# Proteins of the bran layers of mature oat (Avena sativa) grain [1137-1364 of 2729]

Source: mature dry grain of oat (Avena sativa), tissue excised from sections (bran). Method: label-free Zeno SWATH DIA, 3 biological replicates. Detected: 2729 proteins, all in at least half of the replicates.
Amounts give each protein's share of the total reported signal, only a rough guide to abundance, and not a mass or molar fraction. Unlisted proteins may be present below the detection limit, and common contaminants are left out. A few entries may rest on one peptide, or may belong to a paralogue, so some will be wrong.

Hspbp1 (Hsp70-binding protein 1) from Mus musculus: 67 ppm; Os09g0297000 (Ferrochelatase-1, chloroplastic) from Oryza sativa: 67 ppm; RIN1 (RuvB-like protein 1) from Arabidopsis thaliana: 67 ppm; PME51 (Probable pectinesterase/pectinesterase inhibitor 51) from Arabidopsis thaliana: 67 ppm; vps13A (Intermembrane lipid transfer protein vps13A) from Dictyostelium discoideum: 67 ppm; NHL1 (NDR1/HIN1-like protein 1) from Arabidopsis thaliana: 67 ppm; ITPK4 (Inositol-tetrakisphosphate 1-kinase 4) from Oryza sativa: 67 ppm; RNP1 (Heterogeneous nuclear ribonucleoprotein 1) from Arabidopsis thaliana: 67 ppm; CPX (Oxygen-dependent coproporphyrinogen-III oxidase, chloroplastic) from Hordeum vulgare: 67 ppm; AGLU (Alpha-glucosidase) from Hordeum vulgare: 67 ppm; ACT2 (Actin-2) from Oryza sativa: 67 ppm; Os06g0698300 (Probable protein phosphatase 2C 59) from Oryza sativa: 66 ppm; NAGK (Acetylglutamate kinase, chloroplastic) from Arabidopsis thaliana: 66 ppm; CYPRO4 (Protein CYPRO4) from Cynara cardunculus: 66 ppm; XA21 (Receptor kinase-like protein Xa21) from Oryza sativa: 66 ppm, seen in 2 of 3; CUL1 (Cullin-1) from Oryza sativa: 66 ppm; At5g62290 (Chloride conductance regulatory protein ICln) from Arabidopsis thaliana: 66 ppm; GINS2 (DNA replication complex GINS protein PSF2) from Arabidopsis thaliana: 66 ppm; SPE1 (Arginine decarboxylase) from Avena sativa: 65 ppm.
G6PD2 (Glucose-6-phosphate 1-dehydrogenase 2, chloroplastic) from Arabidopsis thaliana: 65 ppm; At5g11770 (NADH dehydrogenase [ubiquinone] iron-sulfur protein 7, mitochondrial) from Arabidopsis thaliana: 65 ppm; SAPK7 (Serine/threonine-protein kinase SAPK7) from Oryza sativa: 65 ppm; NFYB4 (Nuclear transcription factor Y subunit B-4) from Oryza sativa: 65 ppm; AVESA.00001b.r3.1Dg0001915 (uncharacterized): 65 ppm; Os01g0803200 (Cysteine proteinase inhibitor 1) from Oryza sativa: 65 ppm; BCE2 (Lipoamide acyltransferase component of branched-chain alpha-keto acid dehydrogenase complex, mitochondrial) from Arabidopsis thaliana: 65 ppm; SCPL42 (Serine carboxypeptidase-like 42) from Arabidopsis thaliana: 65 ppm; spast (Spastin) from Danio rerio: 65 ppm; TOM20 (Probable mitochondrial import receptor subunit TOM20) from Oryza sativa: 65 ppm; AVESA.00001b.r3.7Ag0000799 (uncharacterized): 65 ppm; Os02g0506500 (Ubiquitin-like modifier-activating enzyme 5) from Oryza sativa: 65 ppm; BRR2C (DExH-box ATP-dependent RNA helicase DExH14) from Arabidopsis thaliana: 65 ppm; At4g17830 (Acetylornithine deacetylase) from Arabidopsis thaliana: 65 ppm; At5g08530 (NADH dehydrogenase [ubiquinone] flavoprotein 1, mitochondrial) from Arabidopsis thaliana: 65 ppm; At3g05190 (Branched-chain-amino-acid aminotransferase-like protein 1) from Arabidopsis thaliana: 64 ppm; At4g29120 (Probable 3-hydroxyisobutyrate dehydrogenase-like 1, mitochondrial) from Arabidopsis thaliana: 64 ppm; At2g26230 (Uricase) from Arabidopsis thaliana: 64 ppm; FIGL1 (ATPase family AAA domain-containing protein FIGL1) from Arabidopsis thaliana: 64 ppm.
TUBA1 (Tubulin alpha-1 chain) from Zea mays: 64 ppm; BTR1 (Protein BTR1) from Arabidopsis thaliana: 64 ppm; At1g62600 (Flavin-containing monooxygenase FMO GS-OX-like 4) from Arabidopsis thaliana: 64 ppm; CYTB5-D (Cytochrome B5 isoform D) from Arabidopsis thaliana: 64 ppm; AVESA.00001b.r3.3Ag0000121 (uncharacterized): 64 ppm; U2AF35A (Splicing factor U2af small subunit A) from Oryza sativa: 64 ppm; O1 (Protein OPAQUE1) from Zea mays: 64 ppm; AP4M (AP-4 complex subunit mu) from Arabidopsis thaliana: 64 ppm; PFK2 (ATP-dependent 6-phosphofructokinase 2) from Arabidopsis thaliana: 64 ppm; HCT1 (Hydroxycinnamoyltransferase 1) from Oryza sativa: 64 ppm; THA1 (Low-specificity L-threonine aldolase 1) from Arabidopsis thaliana: 63 ppm; DAD1/DAD2 (Dolichyl-diphosphooligosaccharide--protein glycosyltransferase subunit DAD1) from Hordeum vulgare: 63 ppm; TOC34 (Translocase of chloroplast 34, chloroplastic) from Arabidopsis thaliana: 63 ppm; RGGA (RGG repeats nuclear RNA binding protein A) from Arabidopsis thaliana: 63 ppm; FAAH (Fatty acid amide hydrolase) from Oryza sativa: 63 ppm; PXG (Peroxygenase) from Lilium longiflorum: 63 ppm; yjbQ (UPF0047 protein YjbQ) from Escherichia coli: 63 ppm; At4g34480 (Glucan endo-1,3-beta-glucosidase 7) from Arabidopsis thaliana: 63 ppm; pds5 (Sister chromatid cohesion protein pds5) from Schizosaccharomyces pombe: 63 ppm.
GC6 (Golgin candidate 6) from Arabidopsis thaliana: 63 ppm; UBP13 (Ubiquitin C-terminal hydrolase 13) from Arabidopsis thaliana: 63 ppm; At5g47890 (NADH dehydrogenase [ubiquinone] 1 alpha subcomplex subunit 2) from Arabidopsis thaliana: 63 ppm; FLBR (Leghemoglobin reductase) from Vigna unguiculata: 63 ppm; PUR7 (Phosphoribosylaminoimidazole-succinocarboxamide synthase, chloroplastic) from Arabidopsis thaliana: 62 ppm; Os05g0150900 (Histidine--tRNA ligase, cytoplasmic) from Oryza sativa: 62 ppm; SGT1 (Protein SGT1 homolog) from Oryza sativa: 62 ppm; Os01g0917400 (Zinc finger CCCH domain-containing protein 12) from Oryza sativa: 62 ppm; TAF15B (Transcription initiation factor TFIID subunit 15b) from Arabidopsis thaliana: 62 ppm; GAMMACA2 (Gamma carbonic anhydrase 2, mitochondrial) from Arabidopsis thaliana: 62 ppm; ACR12 (ACT domain-containing protein ACR12) from Arabidopsis thaliana: 62 ppm; PAR (Phenylacetaldehyde reductase) from Rosa hybrid: 62 ppm; ISA1 (Isoamylase 1, chloroplastic) from Oryza sativa: 62 ppm; DHN1 (Dehydrin DHN1) from Zea mays: 62 ppm; BGLU31 (Beta-glucosidase 31) from Oryza sativa: 62 ppm; mcts1 (Malignant T-cell-amplified sequence 1 homolog) from Dictyostelium discoideum: 61 ppm; OsI_33008 (Ubiquitin-fold modifier-conjugating enzyme 1) from Oryza sativa: 61 ppm; MBF1A (Multiprotein-bridging factor 1a) from Arabidopsis thaliana: 61 ppm; RE (Protein RETICULATA, chloroplastic) from Arabidopsis thaliana: 61 ppm.
DIT1 (Dicarboxylate transporter 1, chloroplastic) from Spinacia oleracea: 61 ppm; At5g27450 (Mevalonate kinase) from Arabidopsis thaliana: 61 ppm; Os03g0815200 (Probable methylenetetrahydrofolate reductase (NADH)) from Oryza sativa: 61 ppm; AVESA.00001b.r3.5Ag0000457 (uncharacterized): 61 ppm; ISU1 (Iron-sulfur cluster assembly protein 1) from Oryza sativa: 61 ppm; AVESA.00001b.r3.2Cg0001960 (uncharacterized): 61 ppm; At5g27430 (Signal peptidase complex subunit 3B) from Arabidopsis thaliana: 61 ppm; ASNS (Asparagine synthetase [glutamine-hydrolyzing]) from Asparagus officinalis: 61 ppm; CTR1 (Serine/threonine-protein kinase CTR1) from Arabidopsis thaliana: 61 ppm; TOL1 (TOM1-like protein 1) from Arabidopsis thaliana: 61 ppm; OsI_18044 (Transportin-1) from Oryza sativa: 61 ppm; Os04g0620700 (Nucleolin 2) from Oryza sativa: 61 ppm; PBG1 (Proteasome subunit beta type-4) from Arabidopsis thaliana: 61 ppm; MSI4 (WD-40 repeat-containing protein MSI4) from Arabidopsis thaliana: 61 ppm; CML21 (Probable calcium-binding protein CML21) from Arabidopsis thaliana: 60 ppm; VLN2 (Villin-2) from Oryza sativa: 60 ppm; THRC (Threonine synthase, chloroplastic) from Solanum tuberosum: 60 ppm; MORC6 (Protein MICRORCHIDIA 6) from Arabidopsis thaliana: 60 ppm; NUP50B (Nuclear pore complex protein NUP50B) from Arabidopsis thaliana: 60 ppm.
ephA (Epoxide hydrolase A) from Mycobacterium tuberculosis: 60 ppm; UGT29 (UDP-glucosyltransferase 29) from Panax ginseng: 60 ppm; ATPB (ATP synthase subunit beta, mitochondrial) from Zea mays: 60 ppm; EMB2360 (Glutathione reductase, chloroplastic) from Arabidopsis thaliana: 60 ppm; PHOX1 (Protein PHOX1) from Arabidopsis thaliana: 60 ppm; MVD2 (Diphosphomevalonate decarboxylase MVD2, peroxisomal) from Arabidopsis thaliana: 60 ppm; S6PDH (NADP-dependent D-sorbitol-6-phosphate dehydrogenase) from Malus domestica: 60 ppm; Os12g0429200 (Beta-galactosidase 15) from Oryza sativa: 60 ppm; ENO1 (Enolase 1, chloroplastic) from Arabidopsis thaliana: 59 ppm; FIS1A (Mitochondrial fission 1 protein A) from Arabidopsis thaliana: 59 ppm; DAPB1 (Probable 4-hydroxy-tetrahydrodipicolinate reductase 1, chloroplastic) from Oryza sativa: 59 ppm; MAF1 (MFP1 attachment factor 1) from Solanum lycopersicum: 59 ppm; SAPK10 (Serine/threonine-protein kinase SAPK10) from Oryza sativa: 59 ppm; IM30: 59 ppm; Os09g0401200 (TPR repeat-containing thioredoxin TDX) from Oryza sativa: 59 ppm; TFCA (Tubulin-folding cofactor A) from Arabidopsis thaliana: 59 ppm; NMT1 (Glycylpeptide N-tetradecanoyltransferase 1) from Arabidopsis thaliana: 59 ppm; IBB1 (Bowman-Birk type trypsin inhibitor TI1) from Coix lacryma-jobi: 59 ppm; RABC2A (Ras-related protein RABC2a) from Arabidopsis thaliana: 59 ppm.
VAMP727 (Vesicle-associated membrane protein 727) from Arabidopsis thaliana: 59 ppm; BRR2A (DExH-box ATP-dependent RNA helicase DExH12) from Arabidopsis thaliana: 59 ppm; H2A-9 (Histone H2A.1) from Triticum aestivum: 59 ppm; Os03g0227000 (Coatomer subunit gamma-1) from Oryza sativa: 58 ppm; RBSK (Ribokinase) from Arabidopsis thaliana: 58 ppm; cdcH (Protein CdcH) from Halobacterium salinarum: 58 ppm, seen in 2 of 3; LPD (Dihydrolipoyl dehydrogenase, mitochondrial) from Pisum sativum: 58 ppm; TUBB1 (Tubulin beta-1 chain) from Triticum aestivum: 58 ppm; CYL1 (Cyclase-like protein 1) from Oryza sativa: 58 ppm; SYT2 (Synaptotagmin-2) from Arabidopsis thaliana: 58 ppm; tmem120 (Transmembrane protein 120 homolog) from Dictyostelium discoideum: 58 ppm; PBC1 (Proteasome subunit beta type-3) from Oryza sativa: 58 ppm; PYRB (Aspartate carbamoyltransferase, chloroplastic) from Oryza sativa: 58 ppm; MTP7 (Metal tolerance protein 7) from Oryza sativa: 58 ppm; Os03g0708100 (Phytanoyl-CoA dioxygenase 1) from Oryza sativa: 58 ppm; MZM1 (Mitochondrial zinc maintenance protein 1, mitochondrial) from Phaeosphaeria nodorum: 58 ppm; ERG3 (Elicitor-responsive protein 3) from Oryza sativa: 58 ppm; At2g24580 (Probable sarcosine oxidase) from Arabidopsis thaliana: 58 ppm; IMDH2 (3-isopropylmalate dehydrogenase 2, chloroplastic) from Arabidopsis thaliana: 58 ppm.
PMM (Phosphomannomutase) from Triticum aestivum: 58 ppm; SNX1 (Sorting nexin 1) from Arabidopsis thaliana: 58 ppm; ISY1 ((S)-8-oxocitronellyl enol synthase ISY1) from Nepeta cataria: 58 ppm; BBBI (Bowman-Birk type trypsin inhibitor) from Hordeum vulgare: 58 ppm; At2g45640 (Histone deacetylase complex subunit SAP18) from Arabidopsis thaliana: 58 ppm; FKBP12 (Peptidyl-prolyl cis-trans isomerase FKBP12) from Vicia faba: 58 ppm; AP1M2 (AP-1 complex subunit mu-2) from Arabidopsis thaliana: 58 ppm; SOX (Sulfite oxidase) from Arabidopsis thaliana: 58 ppm; PDIL5-4 (Protein disulfide isomerase-like 5-4) from Oryza sativa: 58 ppm; RHIP1 (RGS1-HXK1-interacting protein 1) from Arabidopsis thaliana: 58 ppm; Os10g0503700 (DEAD-box ATP-dependent RNA helicase 12) from Oryza sativa: 58 ppm; MAVI (Mavicyanin) from Cucurbita pepo: 58 ppm; SCPL18 (Serine carboxypeptidase-like 18) from Arabidopsis thaliana: 58 ppm; QORL2 (Quinone oxidoreductase-like protein 2) from Rattus norvegicus: 57 ppm; PRXIIE-2 (Peroxiredoxin-2E-2, chloroplastic) from Oryza sativa: 57 ppm; NUDT3 (Nudix hydrolase 3) from Arabidopsis thaliana: 57 ppm; Os06g0652400 (Probable GDP-L-fucose synthase 1) from Oryza sativa: 57 ppm; Os06g0143900 (Coatomer subunit beta'-1) from Oryza sativa: 57 ppm; AVESA.00001b.r3.2Ag0002618 (uncharacterized): 57 ppm.
Rpp25l (Ribonuclease P protein subunit p25-like protein) from Mus musculus: 57 ppm; QCR7 (Cytochrome b-c1 complex subunit 7) from Solanum tuberosum: 57 ppm; H2AX (Histone H2AX) from Picea abies: 57 ppm; PSP (Phosphoserine phosphatase, chloroplastic) from Arabidopsis thaliana: 57 ppm; Hspbp1 (Hsp70-binding protein 1) from Rattus norvegicus: 57 ppm; TPRP-F1 (36.4 kDa proline-rich protein) from Solanum lycopersicum: 57 ppm; ALDH3I1 (Aldehyde dehydrogenase family 3 member I1, chloroplastic) from Arabidopsis thaliana: 57 ppm; NAA10 (N-terminal acetyltransferase A complex catalytic subunit NAA10) from Arabidopsis thaliana: 57 ppm; ptar1-b (Protein prenyltransferase alpha subunit repeat-containing protein 1-B) from Xenopus laevis: 57 ppm; At2g04570 (GDSL esterase/lipase At2g04570) from Arabidopsis thaliana: 57 ppm; GEM (GLABRA2 expression modulator) from Arabidopsis thaliana: 57 ppm; AVESA.00001b.r3.5Ag0001692 (uncharacterized): 57 ppm; HS1 (Stress-response A/B barrel domain-containing protein HS1) from Arabidopsis thaliana: 57 ppm; AVESA.00001b.r3.3Dg0002059 (uncharacterized): 57 ppm; At2g46140 (Desiccation-related protein At2g46140) from Arabidopsis thaliana: 56 ppm; BP80 (Vacuolar-sorting receptor 1) from Pisum sativum: 56 ppm; ctps (CTP synthase) from Dictyostelium discoideum: 56 ppm; Plaa (Phospholipase A-2-activating protein) from Mus musculus: 56 ppm; ARI8 (Probable E3 ubiquitin-protein ligase ARI8) from Arabidopsis thaliana: 56 ppm.
CYN (Cyanate hydratase) from Zea mays: 56 ppm; Rtn4ip1 (NAD(P)H oxidoreductase RTN4IP1, mitochondrial) from Mus musculus: 56 ppm; CSN7 (COP9 signalosome complex subunit 7) from Arabidopsis thaliana: 56 ppm; VHA-D (V-type proton ATPase subunit D) from Arabidopsis thaliana: 56 ppm; At2g45070 (Protein transport protein Sec61 subunit beta) from Arabidopsis thaliana: 56 ppm; PPOX1 (Pyridoxine/pyridoxamine 5'-phosphate oxidase 1, chloroplastic) from Arabidopsis thaliana: 56 ppm; AVESA.00001b.r3.5Cg0003273 (uncharacterized): 56 ppm; PH1 (Pleckstrin homology domain-containing protein 1) from Arabidopsis thaliana: 56 ppm; atpB (ATP synthase subunit beta, chloroplastic) from Aegilops columnaris: 55 ppm, seen in 2 of 3; SUT2 (Sucrose transport protein SUT2) from Oryza sativa: 55 ppm; Mgst3 (Glutathione S-transferase 3, mitochondrial) from Mus musculus: 55 ppm; ARF2 (ADP-ribosylation factor 2) from Dictyostelium discoideum: 55 ppm; PPA6 (Soluble inorganic pyrophosphatase 6, chloroplastic) from Arabidopsis thaliana: 55 ppm; stip1 (Stress-induced-phosphoprotein 1) from Xenopus laevis: 55 ppm; UBP12 (Ubiquitin C-terminal hydrolase 12) from Arabidopsis thaliana: 55 ppm; AVESA.00001b.r3.4Ag0002569 (uncharacterized): 55 ppm; AIM32 (Altered inheritance of mitochondria protein 32) from Debaryomyces hansenii: 55 ppm; DAHPS2 (Phospho-2-dehydro-3-deoxyheptonate aldolase 2, chloroplastic) from Oryza sativa: 55 ppm; DMAS1-A (Deoxymugineic acid synthase 1-A) from Triticum aestivum: 55 ppm.
Os05g0125500 (Isovaleryl-CoA dehydrogenase, mitochondrial) from Oryza sativa: 55 ppm; Khsrp (Far upstream element-binding protein 2) from Mus musculus: 55 ppm; Os03g0216600 (Probable glucan 1,3-alpha-glucosidase) from Oryza sativa: 55 ppm; BETAC-AD (Beta-adaptin-like protein C) from Arabidopsis thaliana: 55 ppm; RPS6A (Small ribosomal subunit protein eS6z) from Arabidopsis thaliana: 54 ppm; AVESA.00001b.r3.1Cg0000677 (uncharacterized): 54 ppm; ACX3 (Acyl-coenzyme A oxidase 3, peroxisomal) from Arabidopsis thaliana: 54 ppm; NHL10 (NDR1/HIN1-like protein 10) from Arabidopsis thaliana: 54 ppm; TUBA2 (Tubulin alpha-2 chain) from Eleusine indica: 54 ppm; Y283 (Uncharacterized isomerase BH0283): 54 ppm; At3g53970 (Probable proteasome inhibitor) from Arabidopsis thaliana: 54 ppm; AVESA.00001b.r3.2Dg0002001 (uncharacterized): 54 ppm; AVESA.00001b.r3.7Ag0000402 (uncharacterized): 54 ppm; GRXS4 (Monothiol glutaredoxin-S4, mitochondrial) from Oryza sativa: 54 ppm; SAPK8 (Serine/threonine-protein kinase SAPK8) from Oryza sativa: 54 ppm; VLN5 (Villin-5) from Oryza sativa: 54 ppm; ARF3 (ADP-ribosylation factor 3) from Arabidopsis thaliana: 54 ppm; ergic3 (Endoplasmic reticulum-Golgi intermediate compartment protein 3) from Danio rerio: 54 ppm; 14KD (14 kDa proline-rich protein DC2.15) from Daucus carota: 54 ppm.
EMB3003 (Dihydrolipoyllysine-residue acetyltransferase component 5 of pyruvate dehydrogenase complex, chloroplastic) from Arabidopsis thaliana: 54 ppm; At2g33490 (Uncharacterized protein At2g33490) from Arabidopsis thaliana: 54 ppm; MANA (Alpha-mannosidase) from Canavalia ensiformis: 54 ppm; At1g08160 (Uncharacterized protein At1g08160) from Arabidopsis thaliana: 54 ppm; AtMg00310 (Uncharacterized mitochondrial protein AtMg00310) from Arabidopsis thaliana: 54 ppm; Os03g0733400 (Zinc finger BED domain-containing protein RICESLEEPER 2) from Oryza sativa: 54 ppm; VIP6 (Protein CTR9 homolog) from Arabidopsis thaliana: 54 ppm, seen in 2 of 3; MFDX2 (Adrenodoxin-like protein 2, mitochondrial) from Arabidopsis thaliana: 54 ppm; ATS3B (Embryo-specific protein ATS3B) from Arabidopsis thaliana: 54 ppm; CLO (110 kDa U5 small nuclear ribonucleoprotein component CLO) from Arabidopsis thaliana: 53 ppm; NFYC6 (Nuclear transcription factor Y subunit C-6) from Oryza sativa: 53 ppm; SPAC29B12.11c (UPF0664 stress-induced protein C29B12.11c) from Schizosaccharomyces pombe: 53 ppm; U2AF35B (Splicing factor U2af small subunit B) from Oryza sativa: 53 ppm; DRT102 (DNA damage-repair/toleration protein DRT102) from Arabidopsis thaliana: 53 ppm; RAB11C (Ras-related protein Rab11C) from Lotus japonicus: 53 ppm; PAL (Phenylalanine ammonia-lyase) from Oryza sativa: 53 ppm; MSI1 (Histone-binding protein MSI1) from Oryza sativa: 53 ppm; Nomo1 (BOS complex subunit NOMO1) from Mus musculus: 53 ppm; MSRB5 (Peptide methionine sulfoxide reductase B5) from Oryza sativa: 53 ppm.